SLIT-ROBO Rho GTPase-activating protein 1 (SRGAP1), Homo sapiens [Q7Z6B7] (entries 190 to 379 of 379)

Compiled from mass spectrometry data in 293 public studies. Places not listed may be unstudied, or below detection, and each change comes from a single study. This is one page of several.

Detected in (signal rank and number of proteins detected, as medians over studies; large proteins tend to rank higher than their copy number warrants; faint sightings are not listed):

LPS141 cells; #4500 of 6600 (1 study)
SNU-C5 cells (Homo sapiens with Escherichia coli); #5300 of 9100 (1 study)
NCI-H1975 cells; #5100 of 7900 (1 study)
Merkel cell carcinoma xenograft tumor (Homo sapiens with Mus musculus); #5900 of 11000 (1 study)
PANC-1 cells; #5000 of 7800 (3 studies, 2600 to 5500)
MCF-7 cells; #5100 of 7900 (8 studies, middle half 3800 to 5200)
A431 cells; #5100 of 7900 (1 study)
LS1034 cells; #5100 of 7900 (1 study)
HepG2 cells; #5200 of 8000 (2 studies, 5000 to 5400)
SNU-C5 cells; #5200 of 8000 (1 study)
SW620 cells; #5200 of 7900 (1 study)
Caco-2 cells (Homo sapiens with Severe acute respiratory syndrome coronavirus 2); #5100 of 7400 (1 study)
SW480 cells; #5500 of 8500 (2 studies, 4900 to 6100)
SK-MEL-2 cells; #5300 of 8000 (1 study)
iPSC-derived macrophages; #5800 of 9100 (1 study)
ovarian tumor; #5800 of 8900 (1 study)
KCNR cells; #5700 of 8700 (1 study)
iPSC-derived dopaminergic neurons; #5800 of 8800 (1 study)
liver endothelial cells; #5700 of 8400 (1 study)
lung endothelial cells; #5800 of 8500 (1 study)
HMC3 cells; #5700 of 8200 (1 study)
kidney endothelial cells; #5800 of 8500 (1 study)
cardiac endothelial cells; #5800 of 8400 (1 study)
prefrontal cortex; #5800 of 8500 (1 study)
blood outgrowth endothelial cells; #5800 of 8300 (1 study)

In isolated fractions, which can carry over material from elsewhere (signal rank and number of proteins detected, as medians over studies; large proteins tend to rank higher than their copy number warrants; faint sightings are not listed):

iPSC-derived astrocytes, extracellular vesicles; #650 of 2700 (1 study)
fibroblasts, organelles (Homo sapiens with Murine respirovirus); #1500 of 6700 (1 study)
fibroblasts, organelles; #1500 of 6700 (1 study)
fibroblasts, cytosol; #1500 of 6100 (1 study)
fibroblasts, cytosol (Homo sapiens with Murine respirovirus); #1600 of 5900 (1 study)

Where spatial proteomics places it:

cytosol; NCI-H1568 cells, NCI-H2009 cells, NCI-H727 cells, HEK293 cells, SGBS preadipocytes
cytosol, including cytoskeleton; HCC827 cells, NCI-H322 cells, U251 cells

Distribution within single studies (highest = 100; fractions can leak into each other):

pleura cancer cell lines 100, kidney cancer cell lines 90, biliary tract cancer cell lines 76, thyroid cancer cells 72, down to haematopoietic and lymphoid cancer cell lines 22
BT-549 cells 100, HCC1937 cells 78, SK-BR-3 cells 77, HCC1954 cells 70, down to LCC2 cells 40
BT-549 cells 100, HCC1937 cells 73, MDA-MB-231 cells 69, MDA-MB-468 cells 64, down to MDA-MB-453 cells 38
foreskin fibroblasts 100, embryoid bodies 26, induced pluripotent stem cells 20
foreskin fibroblasts 100, embryoid bodies 42, embryonic stem cells 34
foreskin fibroblasts 100, embryoid bodies 38, embryonic stem cells 35
COG-LL-319h cells 100, TMD5 cells 84, RCH-ACV cells 70, Kasumi-9 cells 48, down to CCRF-SB cells 13
COR-L24 cells 100, SU.86.86 cells 2, KYSE-270 cells 2, TT cells 1
CAL-33 cells 100, SK-N-AS cells 28, HEK293T cells 13, Jurkat cells 8
RPE1 cells 100, HCT116 cells 65, U2OS cells 33, HEK293T cells 26
NCI-H2030 cells 100, BLM cells 85, SK-MEL-147 cells 63, NCI-H1975 cells 54, down to Jurkat cells 20
MIA PaCa-2 cells 100, PANC-1 cells 76, AsPC-1 cells 76, SW1990 cells 57, down to Panc 10.05 cells 14

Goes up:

human A673 Ewing sarcoma cells with doxycycline-inducible EWSR1-FLI1 shRNA; doxycycline-induced EWSR1-FLI1 knockdown vs untreated: 2.5× (n=3)
human ASC/TERT1 adipose-derived mesenchymal stem cells carrying an empty vector; osteogenic induction for 14 days vs growth medium (day 0), mock control cells: 1.7× (n=3)
human ASC/TERT1 adipose-derived mesenchymal stem cells carrying a control shRNA vector; osteogenic induction for 14 days vs growth medium (day 0), control shRNA cells: 1.6× (n=3)
human Calu-3 lung adenocarcinoma cells; alpha variant SARS-CoV-2 (7 days) vs not infected: 1.3× (n=3)
human CHLA-10 Ewing sarcoma cells with doxycycline-inducible EWSR1-FLI1 shRNA; doxycycline-induced EWSR1-FLI1 knockdown vs untreated: 2.9× (n=3)
10-week cortical organoids differentiated from human induced pluripotent stem cells vs human induced pluripotent stem cells (UCLiOO017-A-1 line); cortical organoids (IDMA medium) vs undifferentiated iPSCs: quantified only in IDMA organoid (n=3)
10-week cortical organoids differentiated from human induced pluripotent stem cells vs human induced pluripotent stem cells (UCLiOO017-A-1 line); cortical organoids (BrainPhys medium) vs undifferentiated iPSCs: quantified only in BrainPhys organoid (n=3)
human EW-1 Ewing sarcoma cells with doxycycline-inducible EWSR1-FLI1 shRNA; doxycycline-induced EWSR1-FLI1 knockdown vs untreated: 2.7× (n=3)
human EW-24 Ewing sarcoma cells with doxycycline-inducible EWSR1-FLI1 shRNA; doxycycline-induced EWSR1-FLI1 knockdown vs untreated: 1.7× (n=3)
human EW-7 Ewing sarcoma cells with doxycycline-inducible EWSR1-FLI1 shRNA; doxycycline-induced EWSR1-FLI1 knockdown vs untreated: 1.8× (n=3)
human HCT116 colorectal cancer cells; BRG1 knockout after 8 months vs early time point: 1.4× (n=2)
human HT-1080 cells; PSTK knockout vs wild type, both treated with BSO: 1.5× (n=5)
human Huh7 cells; 10 µM DUBTAC A1 (48 h) vs DMSO: 2× (n=3)
human hiPSC-derived Ngn2-induced neurons vs human hiPSCs; Ngn2-induced neurons (18 days) vs hiPSCs: 20× (n=2)
human iPSC-derived NGN2-induced glial-free excitatory neurons (igNeurons) differentiated from iPSCs; 9 days of differentiation vs undifferentiated iPSCs: quantified only in Day 9 (n=3)
human iPSC-derived NGN2-induced glial-free excitatory neurons (igNeurons) differentiated from iPSCs; day 15 vs day 9 of differentiation: 1.8× (n=3)
human iPSC-derived NGN2-induced glial-free excitatory neurons (igNeurons) differentiated from iPSCs; day 40 neurons vs undifferentiated iPSCs: quantified only in Day 40 (n=3)
human iPSC-derived cells carrying doxycycline-inducible NGN2, cultured feeder-free; day 7 of neuronal induction vs undifferentiated iPSCs: 2.6× (n=3)
human iPSC-derived cells carrying doxycycline-inducible NGN2, cultured feeder-free; day 14 of neuronal induction vs undifferentiated iPSCs: 3.8× (n=3)
human iPSC-derived endothelial cells vs human induced pluripotent stem cells; iPSC-derived endothelial cells (day 21) vs undifferentiated iPSCs: 4.5× (n=3)
human induced pluripotent stem cells differentiated into keratinocytes in culture; day 17 of differentiation vs day 0: 1.5× (n=5)
human KOLF2.1J iPSCs differentiated into neurons in culture; day 7 of neuronal differentiation vs undifferentiated iPSCs: 2.7× (n=5)
human KOLF2.1J iPSCs differentiated into neurons in culture; day 10 of neuronal differentiation vs undifferentiated iPSCs: 4.6× (n=5)
human KOLF2.1J iPSCs differentiated into neurons in culture; day 14 of neuronal differentiation vs undifferentiated iPSCs: 6.3× (n=5)
human KOLF2.1J iPSCs differentiated into neurons in culture; day 21 of neuronal differentiation vs undifferentiated iPSCs: 9.6× (n=5)
human KOLF2.1J iPSCs differentiated into neurons in culture; day 28 of neuronal differentiation vs undifferentiated iPSCs: 8.9× (n=5)
human Ff-I01 iPSCs differentiated into hepatocyte-like cells in 2D culture; day 11 of differentiation vs day 0 iPSCs: 2.4× (n=3)
human Ff-I01 iPSCs differentiated into hepatocyte-like cells in 2D culture; day 13 of differentiation vs day 0 iPSCs: 2× (n=3)
human JMSU1 bladder cancer cells; erdafitinib-resistant vs parental: 2.6× (n=3)
human K029A melanoma cells; pitavastatin plus GGPP vs pitavastatin alone, in BRAF-inhibitor resistant cells: 1.3× (n=3)
human LUHMES cells differentiated towards neurons in culture; day 15 of differentiation vs day 0, wild type: 1.9× (n=3)
human MHH-ES-1 Ewing sarcoma cells with doxycycline-inducible EWSR1-FLI1 shRNA; doxycycline-induced EWSR1-FLI1 knockdown vs untreated: 3× (n=3)
human MIA PaCa-2 pancreatic cancer cells; JPH203 plus MK-2206 vs JPH203 alone: 1.3× (n=3)
human POE Ewing sarcoma cells with doxycycline-inducible EWSR1-FLI1 shRNA; doxycycline-induced EWSR1-FLI1 knockdown vs untreated: 2.5× (n=3)
human ReNcell neural stem cells differentiated into neurons; day 3 vs day 0 of neuronal induction, 2D culture: 2.2× (n=2)
human ReNcell neural stem cells differentiated into neurons; day 8 vs day 0 of neuronal induction, 2D culture: 2.1× (n=2)
human ReNcell neural stem cells differentiated into neurons; day 18 vs day 0 of neuronal induction, 2D culture: 2.6× (n=2)
human ReNcell neural stem cells differentiated into neurons; day 3 vs day 0 of neuronal induction, 3D culture: 1.6× (n=2); this study has 2 more such comparisons
human RH-1 Ewing sarcoma cells with doxycycline-inducible EWSR1-FLI1 shRNA; doxycycline-induced EWSR1-FLI1 knockdown vs untreated: 1.9× (n=3)
human SH-SY5Y neuroblastoma cells; differentiated vs undifferentiated, wild type: quantified only in Diff WT (n=3)
human SH-SY5Y neuroblastoma cells; FT671 vs DMSO, undifferentiated: 2.7× (n=3)
human SW1222 colorectal cancer cells; acidic pH 6.4 vs pH 7.4, both in hypoxia: 1.6× (n=3)
intact dorsal forebrain-enriched telencephalic organoids grown from human H9 embryonic stem cells; day 90 vs day 60: 1.6× (n=3)
human U251 glioblastoma cells under continuous temozolomide treatment; temozolomide for 6 days vs untreated: 1.7× (n=5)
human U251 glioblastoma cells under continuous temozolomide treatment; temozolomide for 10 days vs untreated: 1.6× (n=5)

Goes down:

human A375 melanoma cells; vemurafenib (24 h) vs untreated: 1.7× (n=3)
human HEK293T cells; MG132 vs DMSO in complete medium: 2.4× (n=4)
human HFF-1 foreskin fibroblasts; HCMV infection (72 h) vs mock, in ZAP knockout cells: 1.6× (n=4)
H9 human embryonic stem cells differentiating into induced neurons by NGN2 induction; day 1 vs day 0 of neuronal differentiation: 1.4× (n=2)
H9 human embryonic stem cells differentiating into induced neurons by NGN2 induction; day 8 vs day 0 of neuronal differentiation: 1.6× (n=2)
H9 human embryonic stem cells differentiating into induced neurons by NGN2 induction; day 10 vs day 0 of neuronal differentiation: 1.3× (n=2)
human induced pluripotent stem cells 201B7 vs human dermal fibroblasts HDF1388 in culture; iPSC 201B7 vs parental dermal fibroblasts: 6.7× (n=3)
small extracellular vesicles from the supernatant of human iPSC-derived astrocytes; JC polyomavirus infection (day 14) vs mock infection: 3.1× (n=4)
small extracellular vesicles from the supernatant of human iPSC-derived astrocytes; JC polyomavirus infection (day 21) vs mock infection: 2.6× (n=4)
small extracellular vesicles from the supernatant of human iPSC-derived astrocytes; TNFα and IL-1β stimulation (14 days) vs unstimulated: 2.3× (n=5)
human K029A melanoma cells; pitavastatin (24 h) vs DMSO, in BRAF-inhibitor resistant cells: 1.3× (n=3)
human K029A melanoma cells; chronic BRAF-inhibitor resistant vs parental, both DMSO-treated: 1.3× (n=3)
human LNCaP prostate cancer cells vs human RWPE-1 benign prostate epithelial cells; LNCaP prostate cancer cells vs benign RWPE-1 cells, both in MEM: 1.6× (n=3)
human MCF-7 breast cancer cells; human plasma-like medium vs conventional DMEM, both in 2D culture: 1.6× (n=4)
human MCF7 breast cancer cells; tamoxifen-resistant (TAMR) vs parental, both serum-starved and unstimulated: 2.6× (n=3)
human MCF7 breast cancer cells; tamoxifen-resistant (TAMR) cells with 4-hydroxytamoxifen vs parental cells in normal medium: 4.4× (n=3)
primary human myotubes differentiated in culture from skeletal muscle myoblasts in serum-free medium; IGF1 supplementation vs none, day 9 of differentiation: 1.6× (n=4)
human PaTu-8902 pancreatic cancer cells; 5 uM brequinar (24 h) vs DMSO: 1.4× (n=3)
human PaTu-8988T pancreatic cancer cells; 5 uM brequinar (24 h) vs DMSO: 1.5× (n=3)
in vitro differentiated human SGBS adipocytes; rosiglitazone vs DMSO (4 days): 1.6× (n=4)
in vitro differentiated human SGBS adipocytes; 10 µM TBBPS vs DMSO (4 days): 1.6× (n=4)
in vitro differentiated human SGBS adipocytes; 10 µM TCBPS vs DMSO (4 days): 1.5× (n=4)
in vitro differentiated human SGBS adipocytes; rosiglitazone vs DMSO (8 days): 2.2× (n=3)
in vitro differentiated human SGBS adipocytes; 10 µM TBBPS vs DMSO (8 days): 1.6× (n=4)
human WaGa Merkel cell carcinoma cells; TA shRNA knockdown vs no knockdown, both with doxycycline for 9 days: 1.7× (n=3)

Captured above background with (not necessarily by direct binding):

anti-HA pull-downs from human cultured cells arrested in mitosis with nocodazole and treated with BI-2536; PLK1-3HA pull-down vs control pull-down: 4.3× (n=6)
anti-immunoprecipitates from human iPSC-derived striatal neurons; anti-HTT antibody pull-down vs anti-GFP antibody pull-down: 110× (n=12)

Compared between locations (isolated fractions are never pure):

Homo sapiens A549 cells; late vs early endosomes, infected without amphotericin B: 1.6× lower (n=3)
Homo sapiens; fibroblasts vs iPSCs: 5.1× higher (n=3)
Homo sapiens; foreskin fibroblasts vs H9 embryonic stem cells: 2.9× higher (n=3)
Homo sapiens; foreskin fibroblasts vs HS980 embryonic stem cells: 2.8× higher (n=3)
Homo sapiens iPSC-derived cortical neurons; neurites vs somata, wild-type ZNF804A: 1.5× higher (n=5)
sorted cells of the IDH1-mutant astrocytoma-derived line LGG275 after growth factor withdrawal; CD44-negative GLAST-negative oligodendrocyte-like cells vs CD44-positive GLAST-positive astrocyte-like cells: 1.5× higher (n=3)
Homo sapiens; fibroblast-like synoviocytes vs mesenchymal stromal cells: 3× higher (n=5)
Homo sapiens trophectoderm stem cells; extracellular vesicles vs whole cell lysate: 2.5× higher (n=6)

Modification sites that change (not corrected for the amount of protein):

S1005 phosphorylation (Q7Z6B7): human cardiac myocytes (HCM) in culture; 10% serum (10 min) vs untreated: 62× higher (n=4)
S1005 phosphorylation (Q7Z6B7): human DLD-1 cells; 10% serum (10 min) vs untreated: 41× lower (n=4)
S1005 phosphorylation (Q7Z6B7): human HaCaT cells; 10% serum (10 min) vs untreated: 47× lower (n=4)
S1010 phosphorylation (Q7Z6B7): human cardiac myocytes (HCM) in culture; 10% serum (10 min) vs untreated: 2.4× higher (n=4)
S1010 phosphorylation (Q7Z6B7): human DLD-1 cells; 10% serum (10 min) vs untreated: 2.1× higher (n=4)
S1010 phosphorylation (Q7Z6B7): human RPE1 epithelial cells; DYRK1B-SFB overexpression (doxycycline, 36 h) vs DYRK1B control line: 1.3× higher (n=2)
S1029 phosphorylation (Q7Z6B7): human cardiac myocytes (HCM) in culture; 10% serum (10 min) vs untreated: 1.6× higher (n=4)
S1029 phosphorylation (Q7Z6B7): human HaCaT cells; 10% serum (10 min) vs untreated: 2.9× higher (n=4)
S1029 phosphorylation (Q7Z6B7): human HCT116 cells; Salmonella infection (30 min) vs uninfected: 4.1× higher (n=3)
S1029 phosphorylation (Q7Z6B7): human HCT116 cells; Salmonella infection (2 h) vs uninfected: 2.4× higher (n=3)
S1029 phosphorylation (Q7Z6B7): human MIA PaCa-2 cells; 10% serum (10 min) vs untreated: 1.8× higher (n=4)
S1029 phosphorylation (Q7Z6B7): human ML-1 cells; 10% serum (10 min) vs untreated: 2.1× higher (n=4)
S1029 phosphorylation (Q7Z6B7): differentiated human SGBS adipocytes at day 12; 2 µM rosiglitazone vs solvent control: 3.7× lower (n=4)
S1029 phosphorylation (Q7Z6B7): differentiated human SGBS adipocytes at day 12 vs human SGBS preadipocytes; differentiated adipocytes (solvent) vs preadipocytes: 2.5× higher (n=4)
S1030 and/or S1032 phosphorylation (Q7Z6B7): differentiated human SGBS adipocytes at day 12; 2 µM rosiglitazone vs solvent control: 3.4× lower (n=4)
S1030 and/or S1032 phosphorylation (Q7Z6B7): differentiated human SGBS adipocytes at day 12 vs human SGBS preadipocytes; differentiated adipocytes (solvent) vs preadipocytes: 2.8× higher (n=4)
S497 phosphorylation (Q7Z6B7): human NCI-H358 lung cancer cells; MRTX1257 (24 h) vs DMSO: 1.3× lower (n=4)
S497 phosphorylation (Q7Z6B7): human PANC-1 pancreatic carcinoma cells; vvDD-IL2 vaccinia virus infection vs mock: 1.9× higher (n=4)
S819 phosphorylation (Q7Z6B7): human OVCAR5 ovarian cancer cells; cisplatin for 24 h vs untreated, V5 control cells: quantified only in V5 cisplatin 24h (n=4)
S820 phosphorylation (Q7Z6B7): human MIA PaCa-2 pancreatic cancer cells; MRTX1257 (24 h) vs DMSO: 1.3× higher (n=4)
S835 phosphorylation (Q7Z6B7): human cardiac myocytes (HCM) in culture; 10% serum (10 min) vs untreated: 2.3× higher (n=4)
S835 phosphorylation (Q7Z6B7): human DLD-1 cells; 10% serum (10 min) vs untreated: 1.6× higher (n=4)
S835 phosphorylation (Q7Z6B7): human HCT116 cells; Salmonella infection (30 min) vs uninfected: 1.5× higher (n=3)
S835 phosphorylation (Q7Z6B7): human HCT116 cells; Salmonella infection (2 h) vs uninfected: 1.7× higher (n=3)
S835 phosphorylation (Q7Z6B7): human JMSU1 bladder cancer cells; erdafitinib-resistant vs parental: 9.8× higher (n=3)
S835 phosphorylation (Q7Z6B7): human MIA PaCa-2 pancreatic cancer cells; MRTX1257 (24 h) vs DMSO: 1.5× lower (n=4)
S835 phosphorylation (Q7Z6B7): human RPE-1 retinal pigment epithelial cells; DYRK1A(WT)-SFB overexpression vs parental: 1.5× lower (n=4)
S835 phosphorylation (Q7Z6B7): human RPE-1 retinal pigment epithelial cells; kinase-dead DYRK1A(K188R)-SFB vs wild-type DYRK1A-SFB overexpression: 1.3× higher (n=4)
S835 phosphorylation (Q7Z6B7): differentiated human SGBS adipocytes at day 12; 2 µM rosiglitazone vs solvent control: 2.9× lower (n=4)
S835 phosphorylation (Q7Z6B7): differentiated human SGBS adipocytes at day 12 vs human SGBS preadipocytes; differentiated adipocytes (solvent) vs preadipocytes: 2× higher (n=4)
S835 phosphorylation (Q7Z6B7): human SW-480 colorectal adenocarcinoma cells; LB-100 (4 µM, 12 h) vs untreated: 1.6× higher (n=4)
S835 phosphorylation (Q7Z6B7): human T24 bladder cancer cells; hypoxia and glucose deprivation vs normoxia and glucose-replete: 2.1× lower (n=3)
S881 phosphorylation (Q7Z6B7): human ML-1 cells; 10% serum (10 min) vs untreated: 2.7× lower (n=4)
S886 phosphorylation (Q7Z6B7): human cardiac myocytes (HCM) in culture; 10% serum (10 min) vs untreated: 510× lower (n=4)
S886 phosphorylation (Q7Z6B7): human ML-1 cells; 10% serum (10 min) vs untreated: 2.5× lower (n=4)
S906 phosphorylation (Q7Z6B7): human HaCaT cells; 10% serum (10 min) vs untreated: 2.7× lower (n=4)
S906 phosphorylation (Q7Z6B7): human MCF7 breast cancer cells; tamoxifen-resistant (TAMR) vs parental, both serum-starved and unstimulated: 42× lower (n=3)
S906 phosphorylation (Q7Z6B7): human OVCAR5 ovarian cancer cells; cisplatin for 24 h vs untreated, V5-CT45 cells: 2.3× lower (n=4)
S906 phosphorylation (Q7Z6B7): human RPE-1 retinal pigment epithelial cells; DYRK1A(WT)-SFB overexpression vs parental: 1.4× lower (n=4)
S917 phosphorylation (Q7Z6B7): human 5637 bladder cancer cells; hypoxia and glucose deprivation vs normoxia and glucose-replete: 1.9× higher (n=3)
S917 phosphorylation (Q7Z6B7): human DLD-1 cells; 10% serum (10 min) vs untreated: 3.2× lower (n=4)
S917 phosphorylation (Q7Z6B7): human retinal pigment epithelial cells; okadaic acid vs untreated: 1.7× higher (n=3)
S932 phosphorylation (Q7Z6B7): human cardiac myocytes (HCM) in culture; 10% serum (10 min) vs untreated: 2.9× lower (n=4)
S932 phosphorylation (Q7Z6B7): human DLD-1 cells; 10% serum (10 min) vs untreated: 3.3× lower (n=4)
S932 phosphorylation (Q7Z6B7): human HaCaT cells; 10% serum (10 min) vs untreated: 13× lower (n=4)
S932 phosphorylation (Q7Z6B7): human HCT116 cells; Salmonella infection (30 min) vs uninfected: 7.4× lower (n=3)
S932 phosphorylation (Q7Z6B7): human HCT116 cells; Salmonella infection (2 h) vs uninfected: 2.2× lower (n=3)
S932 phosphorylation (Q7Z6B7): human HCT116 cells; Salmonella infection for 2 h vs 30 min: 3.5× higher (n=3)
S932 phosphorylation (Q7Z6B7): human MIA PaCa-2 cells; 10% serum (10 min) vs untreated: 3.5× lower (n=4)
S932 phosphorylation (Q7Z6B7): differentiated human SGBS adipocytes at day 12; 2 µM rosiglitazone vs solvent control: 2.7× lower (n=4)
S932 phosphorylation (Q7Z6B7): differentiated human SGBS adipocytes at day 12 vs human SGBS preadipocytes; differentiated adipocytes (solvent) vs preadipocytes: 26× higher (n=4)
S932 phosphorylation (Q7Z6B7): human SW837 colorectal cancer cells; MRTX1257 (24 h) vs DMSO: 1.7× higher (n=4)
S940 phosphorylation (Q7Z6B7): human 5637 bladder cancer cells; hypoxia and glucose deprivation vs normoxia and glucose-replete: 2.2× higher (n=3)
S940 phosphorylation (Q7Z6B7): human A549 cells; HBSS starvation (1 h) vs fed DMEM: 2.7× higher (n=6)
S940 phosphorylation (Q7Z6B7): human cardiac myocytes (HCM) in culture; 10% serum (10 min) vs untreated: 2.4× higher (n=4)
S940 phosphorylation (Q7Z6B7): human DLD-1 cells; 10% serum (10 min) vs untreated: 1.9× higher (n=4)
S940 phosphorylation (Q7Z6B7): human HaCaT cells; 10% serum (10 min) vs untreated: 3× higher (n=4)
S940 phosphorylation (Q7Z6B7): human HCT116 cells; Salmonella infection (30 min) vs uninfected: 2.8× higher (n=3)
S940 phosphorylation (Q7Z6B7): human HCT116 cells; Salmonella infection (2 h) vs uninfected: 1.9× higher (n=3)
S940 phosphorylation (Q7Z6B7): human foreskin fibroblast HFF-1 cells; monkeypox virus infection (12 h) vs mock: 1.7× higher (n=5)
S940 phosphorylation (Q7Z6B7): human ML-1 cells; 10% serum (10 min) vs untreated: 2.4× higher (n=4)
S999 and/or S1010 phosphorylation (Q7Z6B7): human OVCAR5 ovarian cancer cells; cisplatin for 24 h vs untreated, V5-CT45 cells: 1.6× higher (n=4)
S999 and/or S1010 phosphorylation (Q7Z6B7): human U251 glioblastoma cells; 10 µM ALGERNON (72 h) vs untreated: 2.5× higher (n=4)
T1004 phosphorylation (Q7Z6B7): human DLD-1 cells; 10% serum (10 min) vs untreated: 53× higher (n=4)
T1004 and/or S1005 phosphorylation (Q7Z6B7): differentiated human SGBS adipocytes at day 12; 2 µM rosiglitazone vs solvent control: 1.8× lower (n=4)
T1004 and/or S1005 phosphorylation (Q7Z6B7): differentiated human SGBS adipocytes at day 12 vs human SGBS preadipocytes; differentiated adipocytes (solvent) vs preadipocytes: 2.3× higher (n=4)